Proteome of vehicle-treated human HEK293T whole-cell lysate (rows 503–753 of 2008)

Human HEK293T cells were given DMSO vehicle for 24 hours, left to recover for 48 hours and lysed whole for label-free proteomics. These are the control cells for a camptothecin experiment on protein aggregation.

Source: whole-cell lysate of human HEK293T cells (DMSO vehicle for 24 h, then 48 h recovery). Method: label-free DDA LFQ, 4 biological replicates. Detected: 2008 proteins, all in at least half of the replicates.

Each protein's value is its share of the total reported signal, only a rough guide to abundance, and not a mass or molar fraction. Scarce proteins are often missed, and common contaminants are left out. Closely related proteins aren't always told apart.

* GTP-binding protein 4 (GTPBP4) [0.029%]
* Tubulin beta-2B chain (TUBB2B) [0.029%]
* Non-selective voltage-gated ion channel VDAC3 (VDAC3) [0.029%]
* Core histone macro-H2A.2 (MACROH2A2) [0.029%]
* Transmembrane emp24 domain-containing protein 10 (TMED10) [0.029%]
* Non-histone chromosomal protein HMG-14 (HMGN1) [0.029%]
* Large ribosomal subunit protein eL30 (RPL30) [0.029%]
* DnaJ homolog subfamily A member 1 (DNAJA1) [0.029%]
* Ran GTPase-activating protein 1 (RANGAP1) [0.029%]
* Exportin-1 (XPO1) [0.029%]
* F-actin-capping protein subunit alpha-1 (CAPZA1) [0.029%]
* Poly(U)-binding-splicing factor PUF60 (PUF60) [0.029%]
* Hepatoma-derived growth factor (HDGF) [0.028%]
* Peroxiredoxin-5, mitochondrial (PRDX5) [0.028%]
* Casein kinase II subunit alpha (CSNK2A1/CSNK2A3) [0.028%]
* DNA replication licensing factor MCM6 (MCM6) [0.028%]
* Valine--tRNA ligase (VARS1) [0.028%]
* Coatomer subunit alpha (COPA) [0.028%]
* Multifunctional protein CAD (CAD) [0.028%]
* G-rich sequence factor 1 (GRSF1) [0.027%]
* Proteasome subunit alpha type-5 (PSMA5) [0.027%]
* 26S proteasome non-ATPase regulatory subunit 1 (PSMD1) [0.027%]
* Proteasome subunit alpha type-7 (PSMA7) [0.027%]
* Alpha-aminoadipic semialdehyde dehydrogenase (ALDH7A1) [0.027%]
* Calumenin (CALU) [0.027%]
* Peptidyl-prolyl cis-trans isomerase F, mitochondrial (PPIF) [0.027%]
* Hypoxanthine-guanine phosphoribosyltransferase (HPRT1) [0.027%]
* Proteasome subunit alpha type-2 (PSMA2) [0.027%]
* 14-3-3 protein beta/alpha (YWHAB) [0.027%]
* Isocitrate dehydrogenase [NAD] subunit beta, mitochondrial (IDH3B) [0.027%]
* Mitochondrial proton/calcium exchanger protein (LETM1) [0.027%]
* Alpha-centractin (ACTR1A) [0.027%]
* Cytochrome c oxidase subunit 2 (MT-CO2) [0.027%]
* Replication protein A 70 kDa DNA-binding subunit (RPA1) [0.027%]
* U5 small nuclear ribonucleoprotein 40 kDa protein (SNRNP40) [0.026%]
* Adenylyl cyclase-associated protein 1 (CAP1) [0.026%]
* Vesicle-fusing ATPase (NSF) [0.026%]
* Adenine phosphoribosyltransferase (APRT) [0.026%]
* Splicing factor 3A subunit 3 (SF3A3) [0.026%]
* Endoplasmic reticulum resident protein 29 (ERP29) [0.026%]
* Glyoxalase domain-containing protein 4 (GLOD4) [0.026%]
* Ras-related protein Rab-1A (RAB1A) [0.026%]
* Histone deacetylase 1 (HDAC1) [0.026%]
* Presequence protease, mitochondrial (PITRM1) [0.026%]
* Glycogen phosphorylase, liver form (PYGL) [0.026%]
* ATP-dependent RNA helicase DHX30 (DHX30) [0.026%]
* RNA-binding protein Raly (RALY) [0.026%]
* Transcriptional repressor p66-beta (GATAD2B) [0.025%, detected in 3 of 4]
* Band 4.1-like protein 2 (EPB41L2) [0.025%]
* UV excision repair protein RAD23 homolog B (RAD23B) [0.025%]
* Aldehyde dehydrogenase X, mitochondrial (ALDH1B1) [0.025%]
* Glutamine amidotransferase-like class 1 domain-containing protein 3, mitochondrial (GATD3) [0.025%]
* Cytoskeleton-associated protein 4 (CKAP4) [0.025%]
* Aminoacyl tRNA synthase complex-interacting multifunctional protein 1 (AIMP1) [0.025%]
* Heterochromatin protein 1-binding protein 3 (HP1BP3) [0.025%]
* Guanine nucleotide-binding protein-like 3 (GNL3) [0.025%]
* Splicing factor U2AF 35 kDa subunit (U2AF1) [0.025%]
* Vinculin (VCL) [0.025%]
* Probable rRNA-processing protein EBP2 (EBNA1BP2) [0.025%]
* Leukotriene A-4 hydrolase (LTA4H) [0.025%]
* Septin-2 (SEPTIN2) [0.025%]
* Hsp90 co-chaperone Cdc37 (CDC37) [0.025%]
* DBIRD complex subunit ZNF326 (ZNF326) [0.024%]
* RNA-binding protein 4 (RBM4) [0.024%]
* NADH dehydrogenase [ubiquinone] iron-sulfur protein 2, mitochondrial (NDUFS2) [0.024%]
* S-formylglutathione hydrolase (ESD) [0.024%]
* Caprin-1 (CAPRIN1) [0.024%]
* Small nuclear ribonucleoprotein-associated protein N (SNRPN/SNRPB) [0.024%]
* Eukaryotic translation initiation factor 3 subunit F (EIF3F) [0.024%]
* Polyadenylate-binding protein 4 (PABPC4) [0.024%]
* Serine/threonine-protein phosphatase PP1-alpha catalytic subunit (PPP1CA) [0.024%]
* Deoxyuridine 5'-triphosphate nucleotidohydrolase, mitochondrial (DUT) [0.024%]
* Transgelin-2 (TAGLN2) [0.024%]
* Insulin receptor substrate 4 (IRS4) [0.024%]
* 26S proteasome regulatory subunit 10B (PSMC6) [0.024%]
* 26S proteasome non-ATPase regulatory subunit 7 (PSMD7) [0.024%]
* Carbonyl reductase [NADPH] 1 (CBR1) [0.023%]
* Eukaryotic translation initiation factor 5 (EIF5) [0.023%]
* 4-trimethylaminobutyraldehyde dehydrogenase (ALDH9A1) [0.023%]
* Elongation factor Ts, mitochondrial (TSFM) [0.023%]
* Src substrate cortactin (CTTN) [0.023%]
* ATP synthase peripheral stalk subunit d, mitochondrial (ATP5PD) [0.023%]
* Serine-threonine kinase receptor-associated protein (STRAP) [0.023%]
* RNA-binding protein with serine-rich domain 1 (RNPS1) [0.023%]
* Kinectin (KTN1) [0.023%]
* 26S proteasome regulatory subunit 8 (PSMC5) [0.023%]
* Small ribosomal subunit protein eS26 (RPS26/RPS26P11) [0.023%]
* Eukaryotic translation initiation factor 4B (EIF4B) [0.023%]
* Host cell factor 1 (HCFC1) [0.023%]
* Heterogeneous nuclear ribonucleoprotein U-like protein 2 (HNRNPUL2) [0.023%]
* SNW domain-containing protein 1 (SNW1) [0.023%]
* Reticulocalbin-1 (RCN1) [0.023%]
* SRA stem-loop-interacting RNA-binding protein, mitochondrial (SLIRP) [0.022%]
* Isocitrate dehydrogenase [NADP], mitochondrial (IDH2) [0.022%]
* 26S proteasome regulatory subunit 4 (PSMC1) [0.022%]
* Adenylosuccinate lyase (ADSL) [0.022%]
* Large ribosomal subunit protein eL43 (RPL37A) [0.022%]
* 26S proteasome regulatory subunit 7 (PSMC2) [0.022%]
* Paraspeckle component 1 (PSPC1) [0.022%]
* NAD(P) transhydrogenase, mitochondrial (NNT) [0.022%]
* Monocarboxylate transporter 1 (SLC16A1) [0.022%]
* Protein enabled homolog (ENAH) [0.022%]
* Importin-5 (IPO5) [0.022%]
* Y-box-binding protein 3 (YBX3) [0.022%]
* Heterogeneous nuclear ribonucleoprotein U-like protein 1 (HNRNPUL1) [0.022%]
* Aldehyde dehydrogenase, mitochondrial (ALDH2) [0.022%]
* Eukaryotic translation initiation factor 3 subunit L (EIF3L) [0.022%]
* Nucleolar complex protein 3 homolog (NOC3L) [0.021%]
* Succinate--CoA ligase [ADP/GDP-forming] subunit alpha, mitochondrial (SUCLG1) [0.021%]
* Ras-related protein Rab-5C (RAB5C) [0.021%]
* Aspartate aminotransferase, cytoplasmic (GOT1) [0.021%]
* Cystatin-B (CSTB) [0.021%]
* Eukaryotic translation initiation factor 1A, X-chromosomal (EIF1AX/EIF1AY) [0.021%]
* Mitochondrial import inner membrane translocase subunit TIM44 (TIMM44) [0.021%]
* Translin-associated protein X (TSNAX) [0.021%]
* Probable ATP-dependent RNA helicase DDX6 (DDX6) [0.021%]
* Acetyl-CoA acetyltransferase, cytosolic (ACAT2) [0.021%]
* Apoptosis inhibitor 5 (API5) [0.021%]
* RNA cytosine C(5)-methyltransferase NSUN2 (NSUN2) [0.021%]
* S-adenosylmethionine synthase isoform type-2 (MAT2A) [0.021%]
* Pinin (PNN) [0.021%]
* Delta(3,5)-Delta(2,4)-dienoyl-CoA isomerase, mitochondrial (ECH1) [0.021%]
* Coatomer subunit beta (COPB1) [0.021%]
* Protein Niban 2 (NIBAN2) [0.021%]
* Septin-7 (SEPTIN7) [0.021%]
* Cellular tumor antigen p53 (TP53) [0.021%]
* Eukaryotic peptide chain release factor GTP-binding subunit ERF3A (GSPT1) [0.02%]
* Structural maintenance of chromosomes protein 4 (SMC4) [0.02%]
* Succinate dehydrogenase [ubiquinone] iron-sulfur subunit, mitochondrial (SDHB) [0.02%]
* TATA-binding protein-associated factor 2N (TAF15) [0.02%]
* Protein arginine N-methyltransferase 1 (PRMT1) [0.02%]
* Obg-like ATPase 1 (OLA1) [0.02%]
* Cysteine and histidine-rich domain-containing protein 1 (CHORDC1) [0.02%]
* Ras-related protein Rab-11B (RAB11B) [0.02%]
* mRNA turnover protein 4 homolog (MRTO4) [0.02%]
* WD repeat-containing protein 43 (WDR43) [0.02%]
* Proteasome subunit beta type-4 (PSMB4) [0.02%]
* Bifunctional methylenetetrahydrofolate dehydrogenase/cyclohydrolase, mitochondrial (MTHFD2) [0.02%]
* Kinesin-1 heavy chain (KIF5B) [0.02%]
* Monofunctional C1-tetrahydrofolate synthase, mitochondrial (MTHFD1L) [0.02%]
* Regulator of nonsense transcripts 1 (UPF1) [0.02%]
* Eukaryotic translation initiation factor 3 subunit H (EIF3H) [0.02%]
* Eukaryotic translation initiation factor 2 subunit 1 (EIF2S1) [0.02%]
* Small nuclear ribonucleoprotein F (SNRPF) [0.02%]
* Histone H1.0 (H1-0) [0.02%]
* Dihydrolipoyllysine-residue acetyltransferase component of pyruvate dehydrogenase complex, mitochondrial (DLAT) [0.02%]
* Alpha-actinin-1 (ACTN1) [0.02%]
* Activator of 90 kDa heat shock protein ATPase homolog 1 (AHSA1) [0.02%]
* Nucleolar transcription factor 1 (UBTF) [0.02%]
* Cold shock domain-containing protein E1 (CSDE1) [0.02%]
* Synaptic vesicle membrane protein VAT-1 homolog (VAT1) [0.019%]
* Small ribosomal subunit protein eS28 (RPS28) [0.019%]
* Hepatoma-derived growth factor-related protein 2 (HDGFL2) [0.019%]
* PRA1 family protein 3 (ARL6IP5) [0.019%]
* Ubiquitin-associated protein 2-like (UBAP2L) [0.019%]
* Isocitrate dehydrogenase [NAD] subunit alpha, mitochondrial (IDH3A) [0.019%]
* Exosome complex exonuclease RRP44 (DIS3) [0.019%]
* Ribosome biogenesis regulatory protein homolog (RRS1) [0.019%]
* Calcium homeostasis endoplasmic reticulum protein (CHERP) [0.019%]
* Oxygen-dependent coproporphyrinogen-III oxidase, mitochondrial (CPOX) [0.019%]
* V-type proton ATPase catalytic subunit A (ATP6V1A) [0.019%]
* Metastasis-associated protein MTA2 (MTA2) [0.019%]
* PAT complex subunit CCDC47 (CCDC47) [0.019%]
* Mediator of DNA damage checkpoint protein 1 (MDC1) [0.019%]
* RNA cytidine acetyltransferase (NAT10) [0.019%]
* RNA-binding protein 25 (RBM25) [0.019%]
* Phenylalanine--tRNA ligase alpha subunit (FARSA) [0.019%]
* Protein phosphatase 1G (PPM1G) [0.019%]
* Aspartate--tRNA ligase, mitochondrial (DARS2) [0.018%]
* Pescadillo homolog (PES1) [0.018%]
* Coiled-coil domain-containing protein 124 (CCDC124) [0.018%]
* Splicing factor 3A subunit 2 (SF3A2) [0.018%]
* Dynactin subunit 2 (DCTN2) [0.018%]
* 26S proteasome non-ATPase regulatory subunit 6 (PSMD6) [0.018%]
* Large ribosomal subunit protein eL38 (RPL38) [0.018%]
* Structural maintenance of chromosomes protein 2 (SMC2) [0.018%]
* Cold-inducible RNA-binding protein (CIRBP) [0.018%]
* ADP-sugar pyrophosphatase (NUDT5) [0.018%]
* Microtubule-associated protein RP/EB family member 1 (MAPRE1) [0.018%]
* 26S proteasome non-ATPase regulatory subunit 4 (PSMD4) [0.018%]
* Histone H2B type 1-K (H2BC12/H2BC12L) [0.018%]
* Nucleosome assembly protein 1-like 4 (NAP1L4) [0.018%]
* Electrogenic aspartate/glutamate antiporter SLC25A13, mitochondrial (SLC25A13) [0.018%]
* Serine/arginine-rich splicing factor 5 (SRSF5) [0.018%]
* SWI/SNF complex subunit SMARCC1 (SMARCC1) [0.018%]
* Ubiquitin-conjugating enzyme E2 variant 1 (UBE2V1) [0.018%]
* Sterol carrier protein 2 (SCP2) [0.018%]
* cAMP-dependent protein kinase type II-alpha regulatory subunit (PRKAR2A) [0.018%]
* Probable ATP-dependent RNA helicase DDX46 (DDX46) [0.018%]
* Cell growth-regulating nucleolar protein (LYAR) [0.018%]
* Ubiquilin-1 (UBQLN1) [0.018%]
* Proteasome subunit beta type-1 (PSMB1) [0.017%]
* Glucose-6-phosphate 1-dehydrogenase (G6PD) [0.017%]
* Proteasome subunit beta type-6 (PSMB6) [0.017%]
* Translocon-associated protein subunit delta (SSR4) [0.017%]
* Vesicle-associated membrane protein-associated protein A (VAPA) [0.017%]
* Ras-related C3 botulinum toxin substrate 1 (RAC1) [0.017%]
* Phenylalanine--tRNA ligase beta subunit (FARSB) [0.017%]
* Phosphoribosyl pyrophosphate synthase-associated protein 2 (PRPSAP2) [0.017%]
* NSFL1 cofactor p47 (NSFL1C) [0.017%]
* pre-rRNA 2'-O-ribose RNA methyltransferase FTSJ3 (FTSJ3) [0.017%]
* Protein ERGIC-53 (LMAN1) [0.017%]
* Very-long-chain (3R)-3-hydroxyacyl-CoA dehydratase 3 (HACD3) [0.017%]
* Eukaryotic translation initiation factor 5B (EIF5B) [0.017%]
* Tricarboxylate transport protein, mitochondrial (SLC25A1) [0.017%]
* 26S proteasome non-ATPase regulatory subunit 3 (PSMD3) [0.017%]
* Peptidyl-prolyl cis-trans isomerase FKBP1A (FKBP1A) [0.017%]
* WD40 repeat-containing protein SMU1 (SMU1) [0.017%]
* Ras GTPase-activating protein-binding protein 2 (G3BP2) [0.017%]
* Acidic leucine-rich nuclear phosphoprotein 32 family member E (ANP32E) [0.017%]
* Luc7-like protein 3 (LUC7L3) [0.017%]
* Metastasis-associated protein MTA1 (MTA1) [0.016%]
* Stathmin (STMN1) [0.016%]
* Methylcrotonoyl-CoA carboxylase beta chain, mitochondrial (MCCC2) [0.016%]
* Signal recognition particle 14 kDa protein (SRP14) [0.016%]
* Cytosolic acyl coenzyme A thioester hydrolase (ACOT7) [0.016%]
* Ras-related protein Rab-1B (RAB1B) [0.016%]
* Neutral amino acid transporter B(0) (SLC1A5) [0.016%]
* Stalled ribosome sensor GCN1 (GCN1) [0.016%]
* Epoxide hydrolase 1 (EPHX1) [0.016%]
* Proteasome subunit beta type-5 (PSMB5) [0.016%]
* Nucleolar complex protein 2 homolog (NOC2L) [0.016%]
* Proteasome subunit alpha type-6 (PSMA6) [0.016%]
* Nucleoplasmin-3 (NPM3) [0.016%]
* Actin, cytoplasmic 1 (ACTB) [0.016%]
* Jupiter microtubule associated homolog 1 (JPT1) [0.016%]
* Ras-related protein Rap-1b (RAP1B/RAP1BL) [0.016%]
* Cytochrome c oxidase subunit 6A1, mitochondrial (COX6A1) [0.016%]
* Cell division control protein 42 homolog (CDC42) [0.016%]
* Enoyl-CoA delta isomerase 1, mitochondrial (ECI1) [0.016%]
* Cleavage and polyadenylation specificity factor subunit 7 (CPSF7) [0.016%]
* Asparagine--tRNA ligase, cytoplasmic (NARS1) [0.016%]
* Transcription factor BTF3 homolog 4 (BTF3L4) [0.016%]
* Alcohol dehydrogenase class-3 (ADH5) [0.016%]
* Ribonucleoside-diphosphate reductase large subunit (RRM1) [0.016%]
* DNA topoisomerase 2-beta (TOP2B) [0.016%]
* Nuclear pore complex protein Nup93 (NUP93) [0.016%]
* F-actin-capping protein subunit beta (CAPZB) [0.016%]
* Rootletin (CROCC) [0.016%, detected in 3 of 4]
* Eukaryotic translation initiation factor 6 (EIF6) [0.016%]
* Protein 4.1 (EPB41) [0.016%]
* Erlin-2 (ERLIN2) [0.016%]
* Replication protein A 32 kDa subunit (RPA2) [0.016%]
* Large ribosomal subunit protein eL42 (RPL36A) [0.016%]
* U2 small nuclear ribonucleoprotein A' (SNRPA1) [0.015%]
* Heterogeneous nuclear ribonucleoprotein H2 (HNRNPH2) [0.015%]
* ATP synthase F(1) complex subunit delta, mitochondrial (ATP5F1D) [0.015%]
* Ubiquitin carboxyl-terminal hydrolase 5 (USP5) [0.015%]
* Coatomer subunit delta (ARCN1) [0.015%]
* Cytochrome b5 type B (CYB5B) [0.015%]
* Protein Red (IK) [0.015%]